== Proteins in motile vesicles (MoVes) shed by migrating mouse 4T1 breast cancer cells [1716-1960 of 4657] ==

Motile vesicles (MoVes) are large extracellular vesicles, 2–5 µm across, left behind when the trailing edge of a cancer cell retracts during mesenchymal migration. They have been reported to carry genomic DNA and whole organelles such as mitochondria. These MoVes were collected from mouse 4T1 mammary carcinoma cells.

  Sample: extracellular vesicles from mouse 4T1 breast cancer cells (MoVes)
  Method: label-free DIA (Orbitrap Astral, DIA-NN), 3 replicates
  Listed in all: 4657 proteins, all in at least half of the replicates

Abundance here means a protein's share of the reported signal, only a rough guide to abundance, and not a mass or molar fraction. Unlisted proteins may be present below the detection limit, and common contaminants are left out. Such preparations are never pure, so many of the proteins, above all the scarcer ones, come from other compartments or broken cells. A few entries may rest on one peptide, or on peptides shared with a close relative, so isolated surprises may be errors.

gene	accession	share (ppm)	detected in	usual location
Hspa1l	P16627	44	3/3	
Bcap29	Q61334	44	3/3	endoplasmic reticulum
Atp6v1b2	P62814	44	3/3	apical cell membrane and melanosome
Glipr2	Q9CYL5	44	3/3	Golgi
Mad2l1	Q9Z1B5	44	3/3	nucleus and chromosome
Mff	Q6PCP5	44	3/3	mitochondrion and peroxisome
Tom1l1	Q923U0	44	3/3	Golgi and endosome membrane
Fermt2	Q8CIB5	44	3/3	cytoplasm and cell cortex
Hsph1	Q61699	44	3/3	cytoplasm and nucleus
B4galt5	Q9JMK0	43	3/3	Golgi
Bnip1	Q6QD59	43	3/3	endoplasmic reticulum and mitochondrion
Epn2	Q8CHU3	43	3/3	cytoplasm
Eri3	Q8C460	43	3/3	
Wars2	Q9CYK1	43	3/3	mitochondrion
Traf2	P39429	43	2/3	cytoplasm
Mvb12b	Q6KAU4	43	3/3	endosome and late endosome membrane
Txndc17	Q9CQM5	43	3/3	cytoplasm
Has2	P70312	43	3/3	cell membrane and endoplasmic reticulum
Eps8l2	Q99K30	43	3/3	cytoplasm and cell projection
Ccdc47	Q9D024	43	3/3	endoplasmic reticulum and rough endoplasmic reticulum membrane
Plcd1	Q8R3B1	43	3/3	
Meltf	Q9R0R1	43	2/3	cell membrane
Adh5	P28474	43	3/3	cytoplasm
Epb41l1	Q9Z2H5	43	3/3	cytoplasm and cytoskeleton
Cpt1a	P97742	43	3/3	mitochondrion
Stx5	Q8K1E0	43	3/3	endoplasmic reticulum and Golgi
Gls2	Q571F8	43	3/3	mitochondrion
Xpnpep1	Q6P1B1	43	3/3	cytoplasm and cytosol
Patj	Q63ZW7	43	3/3	cell junction and tight junction
Tuba3a	P05214	43	3/3	cytoplasm and cytoskeleton
Wasl	Q91YD9	43	3/3	cytoplasm and cytoskeleton
Gga1	Q8R0H9	42	3/3	Golgi and endosome membrane
P3h1	Q3V1T4	42	3/3	endoplasmic reticulum and secreted
Slc6a8	Q8VBW1	42	3/3	cell membrane and apical cell membrane
Hsdl1	Q8BTX9	42	3/3	mitochondrion
Emc3	Q99KI3	42	3/3	endoplasmic reticulum
Slc35a1	Q61420	42	3/3	Golgi
Ei24	Q61070	42	3/3	nucleus and cytoplasm
Qtrt1	Q9JMA2	42	3/3	cytoplasm and mitochondrion
Kpna2	P52293	42	3/3	cytoplasm and nucleus
Timm29	Q8BGX2	42	3/3	mitochondrion
Alg5	Q9DB25	42	3/3	endoplasmic reticulum
Foxred1	Q3TQB2	42	3/3	mitochondrion
Plxnb1	Q8CJH3	42	3/3	cell membrane
Naxd	Q9CZ42	42	3/3	mitochondrion
Sec61g	P60060	42	3/3	endoplasmic reticulum
Smo	P56726	42	3/3	cell membrane and cell projection
Ranbp1	P34022	42	3/3	
Rpl27a	P14115	42	3/3	cytoplasm
Copg2	Q9QXK3	42	3/3	cytoplasm and cytosol
Sdc1	P18828	42	3/3	membrane and secreted
Bpnt1	Q9Z0S1	42	3/3	
Dcbld2	Q91ZV3	42	3/3	membrane
Gss	P51855	42	3/3	
Tmem87b	Q8BKU8	42	3/3	Golgi
Gatb	Q99JT1	41	3/3	mitochondrion
Rab6a	P35279	41	3/3	Golgi and cytoplasmic vesicle
Map4k4	P97820	41	3/3	cytoplasm
Nit1	Q8VDK1	41	3/3	mitochondrion and cytoplasm
Pomgnt1	Q91X88	41	3/3	Golgi
Hnrnpl	Q8R081	41	3/3	nucleus and nucleoplasm
Nudt3	Q9JI46	41	3/3	cytoplasm and nucleus
Dtd1	Q9DD18	41	3/3	nucleus and cytoplasm
Palld	Q9ET54	41	3/3	cytoplasm and cytoskeleton
Nup62	Q63850	41	3/3	nucleus and nuclear pore complex
Sec23b	Q9D662	41	3/3	cytoplasmic vesicle and copii-coated vesicle membrane
Slc23a2	Q9EPR4	41	3/3	cell membrane
Wasf2	Q8BH43	41	3/3	cytoplasm and cytoskeleton
Eif2s1	Q6ZWX6	41	3/3	cytoplasm and stress granule
Tma7	Q8K003	41	3/3	
Llgl2	Q3TJ91	41	3/3	cytoplasm
Pigu	Q8K358	41	3/3	endoplasmic reticulum
Mtor	Q9JLN9	41	3/3	lysosome and endoplasmic reticulum
Lpcat1	Q3TFD2	41	3/3	endoplasmic reticulum and Golgi
Cxcl5	P50228	41	3/3	secreted
Rab35	Q6PHN9	41	3/3	cell membrane and membrane
Tmem97	Q8VD00	41	3/3	rough endoplasmic reticulum membrane and nucleus
Mfsd6	Q8CBH5	41	3/3	membrane
Tmem63a	Q91YT8	41	3/3	lysosome and early endosome membrane
Mrpl48	Q8JZS9	41	3/3	mitochondrion
Snrpd3	P62320	41	3/3	cytoplasm and cytosol
Tnfrsf12a	Q9CR75	41	3/3	membrane
Dip2a	Q8BWT5	41	3/3	cell membrane and mitochondrion
Os9	Q8K2C7	41	3/3	endoplasmic reticulum
Slc49a4	Q8BFQ6	40	3/3	lysosome
Nop56	Q9D6Z1	40	3/3	nucleus and nucleolus
Mrm3	Q5ND52	40	3/3	mitochondrion
Acad10	Q8K370	40	3/3	
Efl1	Q8C0D5	40	3/3	
Ogfod3	Q9D136	40	3/3	membrane
Pigb	Q9JJQ0	40	3/3	endoplasmic reticulum
Thop1	Q8C1A5	40	3/3	cytoplasm
Pip4k2b	Q80XI4	40	3/3	endoplasmic reticulum and cell membrane
Mgrn1	Q9D074	40	3/3	early endosome and cytoplasm
Copa	Q8CIE6	40	3/3	cytoplasm and Golgi
Enpp5	Q9EQG7	40	3/3	secreted and membrane
Ncl	P09405	40	3/3	nucleus and nucleolus
Tsku	Q8CBR6	40	3/3	secreted
Cask	O70589	40	3/3	nucleus and cytoplasm
Hnrnpf	Q9Z2X1	40	2/3	nucleus and nucleoplasm
Sh3gl1	Q62419	40	3/3	cytoplasm and early endosome membrane
Ctdnep1	Q3TP92	40	3/3	endoplasmic reticulum and nucleus
Serhl	Q9EPB5	40	3/3	cytoplasm and perinuclear region
Rdh13	Q8CEE7	40	3/3	mitochondrion
Ero1b	Q8R2E9	40	3/3	endoplasmic reticulum
Ephb3	P54754	40	3/3	cell membrane and cell projection
Vars2	Q3U2A8	40	3/3	mitochondrion
Stard3	Q61542	40	3/3	late endosome membrane
Usp6nl	Q80XC3	40	3/3	Golgi and cytoplasmic vesicle
Atox1	O08997	40	3/3	
Lims1	Q99JW4	40	3/3	cell junction and focal adhesion
Mrpl52	Q9D0Y8	40	3/3	mitochondrion
Chrnb1	P09690	40	3/3	postsynaptic cell membrane and cell membrane
Grpel2	O88396	39	3/3	mitochondrion
Lrrc8a	Q80WG5	39	3/3	cell membrane and lysosome
Rps16	P14131	39	3/3	cytoplasm and nucleus
Snrpb	P27048	39	3/3	cytoplasm and cytosol
Maip1	Q8BHE8	39	3/3	mitochondrion
Vamp7	P70280	39	3/3	cytoplasmic vesicle and secretory vesicle membrane
Hyi	Q8R1F5	39	3/3	
Pam	P97467	39	3/3	cytoplasmic vesicle and secretory vesicle membrane
Efr3a	Q8BG67	39	3/3	cell membrane and cytoplasm
Nme4	Q9WV84	39	3/3	mitochondrion
Sigmar1	O55242	39	3/3	nucleus and cytoplasmic vesicle
Nek7	Q9ES74	39	3/3	nucleus and cytoplasm
Asb6	Q91ZU1	39	3/3	cytoplasm
Pomt1	Q8R2R1	39	3/3	endoplasmic reticulum
Kif2c	Q922S8	39	3/3	cytoplasm and cytoskeleton
Emc2	Q9CRD2	39	3/3	endoplasmic reticulum
Abcb8	Q9CXJ4	39	3/3	mitochondrion
Pip5k1a	P70182	39	3/3	cell membrane and cytoplasm
Psenen	Q9CQR7	39	3/3	endoplasmic reticulum and Golgi
Aaas	P58742	39	3/3	nucleus and nuclear pore complex
Cct6a	P80317	39	3/3	cytoplasm
Golt1b	Q9CR60	39	3/3	Golgi
Rab21	P35282	39	3/3	endoplasmic reticulum and Golgi
Sar1b	Q9CQC9	39	3/3	endoplasmic reticulum and Golgi
Mov10	P23249	39	3/3	cytoplasm and p-body
Cdc37	Q61081	39	3/3	cytoplasm
Epb41l5	Q8BGS1	39	3/3	cytoplasm and cell junction
Ftsj3	Q9DBE9	38	3/3	nucleus and nucleolus
Brk1	Q91VR8	38	3/3	cytoplasm and cytoskeleton
Scamp2	Q9ERN0	38	3/3	Golgi and recycling endosome membrane
Pard3	Q99NH2	38	3/3	cytoplasm and endomembrane system
Acad8	Q9D7B6	38	3/3	mitochondrion
Dnaja1	P63037	38	3/3	membrane and cytoplasm
Nfs1	Q9Z1J3	38	3/3	mitochondrion
Carmil1	Q6EDY6	38	3/3	cytoplasm and cytoskeleton
U2af1	Q9D883	38	2/3	nucleus
Sri	Q6P069	38	3/3	cytoplasm and sarcoplasmic reticulum membrane
Bin1	O08539	38	3/3	nucleus and cytoplasm
Pnpla8	Q8K1N1	38	3/3	endoplasmic reticulum and mitochondrion
Dhrs1	Q99L04	38	3/3	endoplasmic reticulum
Ado	Q6PDY2	38	3/3	
Hnrnpul2	Q00PI9	38	3/3	nucleus
Trmt112	Q9DCG9	38	3/3	nucleus and nucleoplasm
Rpl7	P14148	38	3/3	cytoplasm
Itm2b	O89051	38	3/3	Golgi and cell membrane
Twf2	Q9Z0P5	38	3/3	cytoplasm and cytoskeleton
Pdcd10	Q8VE70	38	3/3	cytoplasm and Golgi
Rack1	P68040	38	3/3	cell membrane and cytoplasm
Glt8d1	Q6NSU3	37	3/3	membrane
Filip1l	Q6P6L0	37	2/3	cytoplasm and membrane
Megf8	P60882	37	3/3	membrane
Tkt	P40142	37	3/3	
Hgfac	Q9R098	37	3/3	secreted
Stx7	O70439	37	3/3	early endosome membrane
Lif	P09056	37	3/3	secreted
Fis1	Q9CQ92	37	3/3	mitochondrion and peroxisome
Rab3gap2	Q8BMG7	37	3/3	cytoplasm and endoplasmic reticulum
Lmna	P48678	37	3/3	nucleus and nucleoplasm
Mgat4a	Q812G0	37	3/3	Golgi and secreted
Alg9	Q8VDI9	37	3/3	endoplasmic reticulum
Pkp2	Q9CQ73	37	3/3	nucleus and cell junction
Cpne2	P59108	37	3/3	cytoplasm and nucleus
Tap1	P21958	37	3/3	endoplasmic reticulum
Impdh2	P24547	37	3/3	cytoplasm and nucleus
Alpl	P09242	37	3/3	cell membrane and extracellular vesicle membrane
Creg1	O88668	37	3/3	secreted
Ak4	Q9WUR9	37	3/3	mitochondrion
Esyt2	Q3TZZ7	37	3/3	cell membrane and endoplasmic reticulum
Psmd6	Q99JI4	37	3/3	
Trmt1	Q3TX08	37	3/3	mitochondrion and nucleus
Mrs2	Q5NCE8	37	3/3	mitochondrion
Sumf1	Q8R0F3	37	3/3	endoplasmic reticulum
Ahsa1	Q8BK64	36	3/3	cytoplasm and cytosol
Psph	Q99LS3	36	3/3	cytoplasm and cytosol
Erg28	Q9ERY9	36	3/3	endoplasmic reticulum
Pde12	Q3TIU4	36	3/3	mitochondrion
Shcbp1	Q9Z179	36	3/3	midbody and cytoplasm
Cct4	P80315	36	3/3	cytoplasm and melanosome
Ltbp4	Q8K4G1	36	3/3	secreted and extracellular space
Fkbp3	Q62446	36	3/3	nucleus
Fah	P35505	36	3/3	
Hdhd5	Q91WM2	36	3/3	
Snrpd2	P62317	36	3/3	cytoplasm and cytosol
Tpd52l2	Q9CYZ2	36	3/3	
Aldh7a1	Q9DBF1	36	3/3	cytoplasm and cytosol
Retreg3	Q9CQV4	36	3/3	endoplasmic reticulum
Chst14	Q80V53	36	3/3	Golgi
Gart	Q64737	36	3/3	
Snap29	Q9ERB0	36	3/3	cytoplasm and Golgi
Specc1	Q5SXY1	36	3/3	nucleus and membrane
Cct2	P80314	36	3/3	cytoplasm
Lrrc57	Q9D1G5	36	3/3	membrane
Anxa8	O35640	36	3/3	
Tmem259	Q8CIV2	36	3/3	endoplasmic reticulum
Tmem50b	Q9D1X9	36	3/3	endoplasmic reticulum and Golgi
Rpl6	P47911	36	3/3	cytoplasm and cytosol
Tmem192	Q9CXT7	36	3/3	lysosome and late endosome
Sms	P97355	35	3/3	
Il4r	P16382	35	3/3	cell membrane and secreted
Mapk1	P63085	35	3/3	cytoplasm and cytoskeleton
Cct8	P42932	35	3/3	cytoplasm and cytoskeleton
Unc13d	B2RUP2	35	3/3	cytoplasm and membrane
Clcn5	Q9WVD4	35	3/3	Golgi and endosome membrane
Atp6v1e1	P50518	35	3/3	apical cell membrane and cytoplasmic vesicle
Arl1	P61211	35	3/3	Golgi and membrane
Hdhd2	Q3UGR5	35	3/3	
Msra	Q9D6Y7	35	3/3	mitochondrion and cytoplasm
Mtarc2	Q922Q1	35	3/3	mitochondrion and peroxisome
Idi1	P58044	35	3/3	peroxisome
P4ha2	Q60716	35	3/3	endoplasmic reticulum
Syngr2	O55101	35	3/3	cytoplasmic vesicle membrane and cytoplasmic vesicle
Pigw	Q8C398	35	3/3	endoplasmic reticulum
Lyrm7	Q9DA03	35	2/3	mitochondrion
Slc31a1	Q8K211	35	3/3	cell membrane and early endosome membrane
Lgalsl	Q8VED9	35	3/3	
Eif2a	Q8BJW6	35	3/3	
Idh3g	P70404	35	3/3	mitochondrion
Brox	Q8K2Q7	35	3/3	nucleus
Cers6	Q8C172	35	3/3	endoplasmic reticulum
Enoph1	Q8BGB7	35	3/3	cytoplasm and nucleus
Slc4a2	P13808	35	3/3	apical cell membrane and basolateral cell membrane
Glrx2	Q923X4	35	3/3	mitochondrion and nucleus
Galnt4	O08832	35	3/3	Golgi
Ptprs	B0V2N1	35	3/3	cell membrane and cell projection
Fars2	Q99M01	34	3/3	mitochondrion
Cars1	Q9ER72	34	3/3	cytoplasm
Rrbp1	Q99PL5	34	3/3	endoplasmic reticulum
Rnh1	Q91VI7	34	3/3	cytoplasm and nucleus
Hddc2	Q3SXD3	34	3/3	
Cers5	Q9D6K9	34	3/3	endoplasmic reticulum
Agpat1	O35083	34	3/3	endoplasmic reticulum
Gcc2	Q8CHG3	34	3/3	cytoplasm and Golgi